Miox Inositol oxygenase in Mus musculus

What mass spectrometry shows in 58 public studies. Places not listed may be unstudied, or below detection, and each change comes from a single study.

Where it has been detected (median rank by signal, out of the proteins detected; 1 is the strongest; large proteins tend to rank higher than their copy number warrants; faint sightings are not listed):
  germinal vesicle oocytes  #130 of 3800 (2 studies, 110 to 140)
  late 2-cell embryo  #150 of 5200 (2 studies, 120 to 180)
  MII oocytes  #130 of 3800 (4 studies, 110 to 270)
  late 1-cell embryo  #150 of 5200 (2 studies, 120 to 190)
  metaphase II oocytes  #120 of 1600 (1 study)
  2-cell embryo  #150 of 1800 (2 studies)
  oocytes and preimplantation embryos  #180 of 2600 (1 study)
  1-cell embryo  #160 of 2000 (2 studies, 140 to 180)
  full-grown oocytes  #210 of 3200 (2 studies, 79 to 330)
  4-cell embryo  #180 of 1700 (4 studies, 130 to 200)
  8-cell embryo  #200 of 1900 (4 studies, 140 to 220)
  oocytes  #250 of 2800 (4 studies, 66 to 280)
  morula  #250 of 2400 (4 studies, 110 to 410)
  mini-oocytes  #460 of 6000 (1 study)
  kidney  #430 of 4800 (28 studies, middle half 350 to 750)
  kidney tubules  #510 of 6100 (2 studies, 340 to 680)
  kidney cortex  #380 of 1700 (1 study)
  glomerulus  #790 of 4200 (3 studies, 190 to 1700)
  blastocyst  #1200 of 4200 (5 studies, 440 to 1700)
  urine  #860 of 2000 (1 study)
  cerebrospinal fluid  #840 of 1800 (1 study)
  kidney glomerulus  #3300 of 8800 (1 study)
  ovary  #3600 of 7900 (1 study)
  glomeruli  #4500 of 9700 (1 study)
  liver  #4000 of 6000 (3 studies, 3800 to 4100)

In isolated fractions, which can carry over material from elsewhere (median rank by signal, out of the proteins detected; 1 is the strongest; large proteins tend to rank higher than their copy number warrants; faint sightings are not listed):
  kidney, nuclear extract  #880 of 7200 (1 study)
  kidney, extracted fraction  #550 of 2300 (1 study)

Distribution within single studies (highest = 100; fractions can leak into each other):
  metaphase II oocytes 100, germinal vesicle oocytes 78, 1-cell embryo 77, 2-cell embryo 67, down to blastocyst 8
  kidney 100, liver 19, brain 16
  kidney 100
  MII oocytes 100, 4-cell embryo 95, late 2-cell embryo 89, late 1-cell embryo 88, down to blastocyst 25
  kidney 100, liver 15, brain 14

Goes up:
  kidney of C57BL/6J mice; 4 weeks vs 1 week of age: 2.7-fold (n=10)
  oocytes isolated from mouse ovaries; postnatal day 10 vs day 5: 2.2-fold (n=6)
  oocytes isolated from mouse ovaries; postnatal day 15 vs day 10: 2.6-fold (n=6)

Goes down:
  blastocysts from C57BL/6J female x PWK/PhJ male mice, cultured in vitro from 8-cell embryos vs full-grown oocytes of C57BL/6J female mice; blastocyst vs full-grown oocyte: 13-fold (n=2)
  single pre-implantation mouse embryos; mTOR inhibitor (2 days) vs normal E4.5: 1.9-fold (n=5)
  single pre-implantation mouse embryos; mTOR inhibitor (5 days) vs normal E4.5: 3.4-fold (n=4)
  kidney of adult mice; unilateral ureteral obstruction vs sham operation: 97-fold (n=5)
  kidney of wild-type mice; potassium-deficient diet vs normal diet: 1.9-fold (n=3)
  kidney of adult male C57BL/6 mice; sepsis-associated acute kidney injury vs sepsis without kidney injury, both 24 h after LPS: 1.8-fold (n=6)
  kidney of male mice; ischemia-reperfusion injury vs sham, both on control diet: 1.8-fold (n=3)
  oocyte-like cells (mini-oocytes) induced in culture from mouse embryonic stem cells vs fully grown oocytes collected from ovaries of mice; 4F mini-oocytes (day 21) vs in vivo fully grown oocytes: 7.3-fold (n=3)
  oocyte-like cells (mini-oocytes) induced in culture from mouse embryonic stem cells vs fully grown oocytes collected from ovaries of mice; 8F mini-oocytes (day 21) vs in vivo fully grown oocytes: 5.6-fold (n=3)

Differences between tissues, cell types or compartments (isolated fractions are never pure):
  Mus musculus; kidney vs brain: 6.1-fold higher (n=2)
  Mus musculus; kidney vs brain: 7.2-fold higher (n=2)
  Mus musculus nuclear extract; kidney vs liver, ZT4: 6.8-fold higher (n=3)
  Mus musculus nuclear extract; kidney vs liver, ZT7: quantified only in Kidney ZT7 (n=3)
  Mus musculus nuclear extract; kidney vs liver, ZT10: quantified only in Kidney ZT10 (n=3)